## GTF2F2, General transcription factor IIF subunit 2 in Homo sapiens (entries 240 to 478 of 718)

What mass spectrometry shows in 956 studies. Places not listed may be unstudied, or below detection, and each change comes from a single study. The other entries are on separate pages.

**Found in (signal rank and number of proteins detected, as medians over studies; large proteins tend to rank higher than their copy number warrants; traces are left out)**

• fibroblasts (Homo sapiens with human cytomegalovirus); rank 1900 of 6600 (1 study)
• vertebra; rank 1800 of 5700 (1 study)
• OMM2.3 cells; rank 1400 of 3300 (1 study)
• DLD-1 cells; rank 1500 of 3800 (9 studies, middle half 1200 to 1800)
• 22Rv1 cells; rank 1700 of 5100 (9 studies, middle half 1100 to 1900)
• K562 cells; rank 1900 of 6100 (21 studies, middle half 1400 to 2300)
• iPSC-derived cardiomyocytes; rank 1900 of 6200 (5 studies, 1400 to 2500)
• MAST109 cells; rank 2200 of 8700 (1 study)
• HMy2.C1R cells; rank 2100 of 7700 (1 study)
• SCaBER cells; rank 1800 of 5400 (1 study)
• MDA-MB-468 cells; rank 1800 of 5600 (5 studies, 1300 to 2600)
• Mast97 cells; rank 2300 of 8700 (1 study)
• IMR-32 cells; rank 1400 of 3200 (1 study)
• pancreatic cancer cells; rank 1900 of 6300 (3 studies, 950 to 2200)
• KCNR cells; rank 2300 of 8700 (1 study)
• SK-N-BE(2) cells; rank 2000 of 6600 (2 studies, 1300 to 2600)
• Huh7 cells (Homo sapiens with Severe acute respiratory syndrome coronavirus 2); rank 1900 of 5900 (2 studies, 1500 to 2300)
• SK-N-SH cells; rank 1400 of 3300 (1 study)
• A431/CCKBR cells; rank 1400 of 3500 (1 study)
• MDA-MB-436 cells; rank 990 of 1600 (1 study)
• LOUCY cells; rank 1500 of 3600 (1 study)
• HFF-1 cells; rank 1800 of 5400 (3 studies, 1700 to 2400)
• iPSC-derived neurons; rank 2000 of 6800 (6 studies, 1200 to 2900)
• embryonic stem cells; rank 2100 of 7200 (5 studies, 930 to 2400)
• lung adenocarcinoma cells; rank 2100 of 7100 (2 studies, 1200 to 3000)
• Calu-3 cells (Homo sapiens with Severe acute respiratory syndrome coronavirus 2); rank 2100 of 7400 (4 studies, 1000 to 2600)
• H226 cells; rank 1400 of 3100 (1 study)
• Calu-3 cells; rank 2100 of 7400 (2 studies, 2100 to 2200)
• pancreatic duct-like organoids; rank 1800 of 5200 (2 studies, 1600 to 1900)
• ARPE-19 cells; rank 2000 of 6600 (2 studies, 1600 to 2400)
• HepG2 cells; rank 2000 of 6200 (19 studies, middle half 1400 to 2700)
• peripheral blood leukocytes; rank 1600 of 4100 (1 study)
• PNT1A cells; rank 1800 of 5300 (1 study)
• NUGC-4 cells; rank 1200 of 2300 (1 study)
• CHME3 cells; rank 1500 of 3800 (1 study)
• NUGC cells; rank 1200 of 2200 (1 study)
• adrenal gland; rank 2100 of 6900 (2 studies, 2000 to 2200)
• 143B cells; rank 1700 of 4500 (1 study)
• SW1463 cells; rank 2400 of 8600 (1 study)
• dermal microvascular endothelial cells; rank 2100 of 6700 (2 studies, 1400 to 2700)
• RD cells; rank 2200 of 7700 (2 studies, 1700 to 2700)
• breast; rank 1900 of 5900 (1 study)
• HFFF-TERT fibroblasts; rank 2100 of 6900 (2 studies, 2000 to 2300)
• KM12C cells; rank 2100 of 6800 (1 study)
• iPS cells; rank 1500 of 3400 (5 studies, 1200 to 1700)
• T47D cells; rank 1800 of 5200 (6 studies, 1200 to 2700)
• Huh7 cells; rank 2200 of 7300 (10 studies, middle half 1400 to 2500)
• ventricular zone; rank 1300 of 2600 (1 study)
• prostate cancer cells; rank 2300 of 8400 (2 studies, 2300 to 2400)
• JJN-3 cells; rank 2400 of 8400 (1 study)
• HPAF-II cells; rank 1800 of 4900 (1 study)
• MCF-7 cells; rank 2000 of 5900 (23 studies, middle half 1700 to 2300)
• medulloblastoma tumor; rank 2400 of 8300 (1 study)
• H1299 cells; rank 2200 of 7300 (3 studies, 1300 to 2700)
• Caki-2 cells; rank 1500 of 3300 (1 study)
• SET-2 cells; rank 2000 of 5900 (1 study)
• HFFF-TERT fibroblasts (Homo sapiens with Vaccinia virus); rank 2200 of 6900 (2 studies, 2100 to 2200)
• Ishikawa cells; rank 1900 of 5400 (2 studies)
• A549 cells (Homo sapiens with Influenza B virus); rank 1900 of 5300 (1 study)
• kidney tubules; rank 1800 of 5000 (1 study)
• Panc-1 cells; rank 2100 of 6200 (6 studies, 1100 to 3000)
• PANC-1 and stellate cell co-culture; rank 1200 of 2200 (1 study)
• SK-N-SH cells (Homo sapiens with Severe acute respiratory syndrome coronavirus 2); rank 1800 of 4600 (1 study)
• H1975 cells; rank 1400 of 3000 (1 study)
• AsPC-1 cells; rank 1600 of 4000 (3 studies, 1500 to 2200)
• MIA PaCa-2 cells; rank 2000 of 6100 (9 studies, middle half 1700 to 2300)
• A549 cells; rank 2100 of 6500 (21 studies, middle half 1900 to 2900)
• Mono-Mac-6 cells; rank 2000 of 6000 (1 study)
• cortical plate; rank 1300 of 2600 (1 study)
• SK-MEL-239 cells; rank 1800 of 4700 (1 study)
• SK-N-SH cells (Homo sapiens with Japanese encephalitis virus); rank 1500 of 3200 (1 study)
• MCF10A cells; rank 2100 of 6300 (7 studies, 1300 to 3100)
• LNCaP cells; rank 2100 of 6300 (5 studies, 1900 to 3500)
• HEL cells; rank 2000 of 5500 (1 study)
• Caco-2 cells (Homo sapiens with Severe acute respiratory syndrome coronavirus 2); rank 1900 of 5100 (4 studies, 1600 to 2100)
• BPH1 cells; rank 1100 of 1600 (1 study)
• induced neurons; rank 2300 of 7600 (3 studies, 2100 to 3200)
• HPAC cells; rank 2100 of 6100 (1 study)
• OCI cells; rank 1400 of 2900 (1 study)
• AC16 cells; rank 2200 of 6500 (2 studies, 1600 to 2700)
• SK-OV-3 cells; rank 1700 of 3900 (5 studies, 1000 to 1800)
• RC-K8 cells; rank 2400 of 7800 (1 study)
• QBI-293 cells; rank 2300 of 7000 (1 study)
• C-28/I2 cells; rank 1700 of 3800 (1 study)
• activated CD4+ T cells; rank 1600 of 3400 (1 study)
• MO3.13 cells; rank 1500 of 3200 (1 study)
• cerebral organoids; rank 2100 of 5700 (8 studies, middle half 1700 to 2600)
• HUVEC-CS cells; rank 2100 of 5900 (1 study)
• A2780 cells; rank 2100 of 6100 (4 studies, 1300 to 2200)
• SK-BR-3 cells; rank 2000 of 5700 (2 studies, 1400 to 2600)
• Hs 578T cells; rank 2000 of 5600 (2 studies, 1500 to 2500)
• cholangiocytes; rank 2400 of 7500 (1 study)
• MOLT-4 cells; rank 2000 of 5600 (2 studies, 1700 to 2400)
• HFFF2 cells (Homo sapiens with Human betaherpesvirus 5); rank 2200 of 6800 (1 study)
• differentiated neurons; rank 1500 of 3200 (1 study)
• bronchial epithelial cells; rank 1600 of 3600 (2 studies, 1200 to 2100)
• keratinocytes; rank 1700 of 4100 (6 studies, 1500 to 2800)
• K029A cells; rank 2200 of 6600 (1 study)
• THP-1 macrophages; rank 2000 of 5500 (7 studies, 1400 to 2900)
• blastocyst; rank 2100 of 5800 (1 study)
• fibroblasts; rank 2300 of 7000 (4 studies, 2200 to 3400)
• A549 cells (Homo sapiens with Simian adenovirus Y25 with Severe acute respiratory syndrome coronavirus 2); rank 2200 of 6400 (1 study)
• T cells; rank 1800 of 4200 (6 studies, 1500 to 2200)
• skull; rank 2000 of 5100 (1 study)
• SK-MEL-2 cells; rank 2300 of 6600 (1 study)
• LX-2 cells; rank 2400 of 7300 (2 studies, 2300 to 2400)
• ES-2 cells; rank 1900 of 4800 (1 study)
• pelvis; rank 2100 of 5400 (1 study)
• podocytes; rank 1500 of 2900 (1 study)
• HPB-ALL cells; rank 1600 of 3200 (1 study)
• pelvis bone marrow; rank 2100 of 5500 (1 study)
• liver sinusoidal endothelial cells; rank 2300 of 6800 (1 study)
• astrocytes (Homo sapiens with Severe acute respiratory syndrome coronavirus 2); rank 2100 of 5600 (1 study)
• SF188 cells; rank 1500 of 2800 (1 study)
• iPSC-derived endothelial cells; rank 2300 of 6700 (1 study)
• Caco-2 cells; rank 2100 of 5200 (5 studies, 1000 to 3500)
• umbilical vein endothelial cells; rank 2100 of 5600 (4 studies, 1500 to 2600)
• astrocytes (Homo sapiens with Human immunodeficiency virus 1 with Severe acute respiratory syndrome coronavirus 2); rank 2100 of 5600 (1 study)
• LS1034 cells; rank 2500 of 7900 (1 study)
• epidermis of skin equivalent; rank 1700 of 3700 (1 study)
• pericytes; rank 2300 of 6500 (1 study)
• Burkitt lymphoma tumor; rank 2000 of 4900 (1 study)
• KMS-34 cells; rank 2000 of 4700 (1 study)
• LNCaP-abl cells; rank 1200 of 1900 (1 study)
• SUP-T1 cells; rank 1500 of 2700 (2 studies, 1400 to 1600)
• GSC456 glioblastoma stem cells; rank 2400 of 7000 (1 study)
• MRC-5 cells; rank 2200 of 5900 (1 study)
• liver metastasis; rank 2400 of 7000 (1 study)
• LPS141 cells; rank 2400 of 6600 (1 study)
• astrocytes; rank 2200 of 5600 (1 study)
• NCI-H660 cells; rank 2800 of 9500 (1 study)
• WPMY-1 cells; rank 1600 of 3100 (1 study)
• NCI-H292 cells; rank 2200 of 6000 (1 study)
• BT-20 cells; rank 2300 of 6000 (2 studies, 2100 to 2400)
• H1792 cells; rank 1600 of 2900 (1 study)
• OV81.2 cells; rank 2500 of 7200 (1 study)
• SCC13 cells; rank 1900 of 4400 (1 study)
• MM.1S cells; rank 2200 of 5600 (8 studies, middle half 1500 to 2600)
• MUTZ-3 cells; rank 1900 of 4200 (1 study)
• proximal tubular epithelial cells; rank 2300 of 6400 (1 study)
• bronchial epithelial cells (Homo sapiens with Severe acute respiratory syndrome coronavirus 2); rank 2200 of 5400 (1 study)
• microglia; rank 2500 of 7200 (1 study)
• NCI-H2030 cells; rank 2200 of 5600 (2 studies, 2000 to 2500)
• dentate gyrus; rank 2100 of 4900 (1 study)
• coronary artery endothelial cells; rank 1900 of 3900 (2 studies, 1800 to 1900)
• iPSC-derived microglia; rank 2400 of 6700 (2 studies, 1700 to 3200)
• EGI-1 cells; rank 2300 of 5800 (1 study)
• OE19 cells; rank 1700 of 3200 (1 study)
• BT-474 cells; rank 2300 of 5800 (4 studies, 1700 to 2800)
• medulloblastoma; rank 2600 of 7700 (2 studies, 2300 to 3000)
• NT2-D1 cells; rank 2100 of 4800 (1 study)
• induced regulatory T cells; rank 1800 of 3500 (1 study)
• naive pluripotent stem cells; rank 2000 of 4300 (1 study)
• CD4+ CAR-T cells; rank 2200 of 5100 (1 study)
• cortical organoids; rank 2200 of 5400 (2 studies, 1400 to 3100)
• DKFZ-BT40 cells; rank 2300 of 5600 (1 study)
• OCI-AML3 cells; rank 2200 of 5200 (2 studies, 2000 to 2400)
• SUIT-2 cells; rank 1500 of 2500 (1 study)
• HEK293T cells (Homo sapiens with Severe acute respiratory syndrome coronavirus 2); rank 2200 of 5200 (1 study)
• MRC-5 cells (Homo sapiens with Simian adenovirus Y25 with Severe acute respiratory syndrome coronavirus 2); rank 2300 of 5900 (1 study)
• iPSC-derived dopaminergic neurons; rank 2800 of 8800 (1 study)
• N/TERT keratinocytes; rank 2100 of 4700 (1 study)
• peripheral blood AML blasts; rank 2300 of 5500 (1 study)
• HSB-2 cells; rank 1800 of 3300 (1 study)
• Capan-2 cells; rank 2100 of 4900 (1 study)
• skin; rank 2200 of 5200 (3 studies, 2100 to 2800)
• Huh7 xenograft tumor (Homo sapiens with Mus musculus); rank 2000 of 4400 (1 study)
• ABC-1 cells; rank 1800 of 3300 (1 study)
• THP-1 cells (Homo sapiens with Mycobacterium marinum); rank 1700 of 3100 (1 study)
• MelJuSo cells; rank 2200 of 5000 (2 studies, 2100 to 2300)
• bronchial epithelial cells (Homo sapiens with Severe acute respiratory syndrome-related coronavirus); rank 2300 of 5400 (1 study)
• peripheral blood leukemia cells; rank 2300 of 5600 (3 studies, 2200 to 2800)
• colorectal tumor; rank 2200 of 5100 (4 studies, 2000 to 2700)
• VCaP cells; rank 2600 of 7100 (1 study)
• NCI-H23 cells; rank 2400 of 6100 (2 studies, 1900 to 3000)
• jejunal enteroids; rank 2600 of 6700 (1 study)
• DU145 cells; rank 2500 of 6200 (2 studies, 2200 to 2800)
• midbrain organoids; rank 2500 of 6300 (1 study)
• chronic lymphocytic leukemia cells; rank 1800 of 3000 (1 study)
• LN-229 cells; rank 1700 of 2900 (1 study)
• Ewing sarcoma cells; rank 2700 of 7300 (1 study)
• QH cells; rank 1900 of 3500 (1 study)
• granulosa cells; rank 2500 of 5700 (1 study)
• brain organoids (Homo sapiens with Oropouche virus); rank 2300 of 5200 (1 study)
• dermal lymphatic endothelial cells; rank 2200 of 4600 (1 study)
• pluripotent stem cell-derived neurons; rank 2100 of 4100 (1 study)
• RMG-1 cells; rank 1600 of 2500 (1 study)
• cultured adipocytes; rank 2500 of 6000 (1 study)
• SK-N-BE(2) cells (Homo sapiens with Human alphaherpesvirus 3); rank 2400 of 5600 (1 study)
• thymus; rank 1800 of 3100 (1 study)
• lung; rank 3100 of 8800 (3 studies, 1800 to 3500)
• HFF-1 cells (Homo sapiens with Human betaherpesvirus 5); rank 2300 of 5100 (1 study)
• lentoid bodies; rank 3100 of 8700 (1 study)
• pancreas; rank 2600 of 6200 (1 study)
• synovial membrane; rank 2800 of 7000 (1 study)
• melanoma tumor; rank 1700 of 2700 (1 study)
• A673 cells; rank 2600 of 5900 (2 studies, 2500 to 2600)
• A549-ACE2 cells (Homo sapiens with Severe acute respiratory syndrome-related coronavirus); rank 2500 of 5700 (1 study)
• KGN cells; rank 2100 of 4100 (3 studies, 2000 to 2600)
• HUVEC; rank 2700 of 6500 (5 studies, 1500 to 3800)
• SK-HEP-1 cells; rank 2000 of 3600 (1 study)
• naive T cells; rank 2500 of 5400 (1 study)
• C3A cells; rank 2000 of 3400 (1 study)
• AML blasts; rank 2600 of 5800 (2 studies, 2000 to 3200)
• memory T cells; rank 2500 of 5500 (1 study)
• breast tumor; rank 2500 of 5400 (2 studies, 2400 to 2600)
• pancreatic tumor; rank 3100 of 8200 (2 studies, 2400 to 3800)
• brain microvascular endothelial cells; rank 2400 of 5100 (4 studies, 1700 to 2600)
• KURAMOCHI cells; rank 2400 of 5100 (1 study)
• brain endothelial cells; rank 3100 of 8500 (1 study)
• SU-DIPGXIII cells; rank 1700 of 2600 (1 study)
• ERα-CALUX cells; rank 2400 of 4700 (1 study)
• CD34+ bone marrow cells; rank 2200 of 4100 (1 study)
• choroid plexus organoids; rank 2700 of 6300 (1 study)
• Expi293F cells; rank 2000 of 3400 (1 study)
• OE33 cells; rank 2300 of 4600 (2 studies, 1700 to 2900)
• HepAD38 cells; rank 2300 of 4400 (1 study)
• dermal fibroblasts; rank 2600 of 5800 (7 studies, 2100 to 3000)
• MKL-1 cells (Homo sapiens with Merkel cell polyomavirus); rank 2200 of 3900 (1 study)
• SK-N-BE(2)-C cells; rank 2400 of 4700 (1 study)
• colorectal adenoma; rank 2500 of 5200 (2 studies, 2300 to 2600)
• MDA-MB-415 cells; rank 2200 of 4000 (1 study)
• JHOC-5 cells; rank 2900 of 6900 (2 studies, 2800 to 2900)
• A549 cells (Homo sapiens with Severe acute respiratory syndrome coronavirus 2); rank 2300 of 4500 (3 studies, 2000 to 3100)
• aortic endothelial cells; rank 2700 of 6100 (2 studies, 2000 to 3400)
• neuroblastoma cells; rank 2100 of 3800 (1 study)
• kidney organoids; rank 2200 of 3800 (2 studies, 1600 to 2700)
• HCC1937 cells; rank 2200 of 4100 (1 study)
• regulatory T cells; rank 1900 of 3100 (1 study)
• iPSC-derived midbrain dopaminergic neurons; rank 2900 of 6800 (2 studies, 2200 to 3500)
• DKFZ-BT66 cells; rank 2700 of 5700 (1 study)
• diffuse intrinsic pontine glioma cells; rank 1800 of 2600 (1 study)
• peripheral blood mononuclear cells; rank 2800 of 6300 (3 studies, 1600 to 2900)
• monocytes; rank 2200 of 3900 (1 study)
• hepatic progenitor cells; rank 2100 of 3400 (1 study)
• ovarian tumor; rank 3000 of 7300 (3 studies, 3000 to 4200)
• metastatic pancreatic ductal adenocarcinoma tumor; rank 3000 of 7000 (1 study)
• myotubes; rank 2100 of 3500 (2 studies, 1400 to 2800)
• conventional CD4+ T cells; rank 1900 of 3000 (1 study)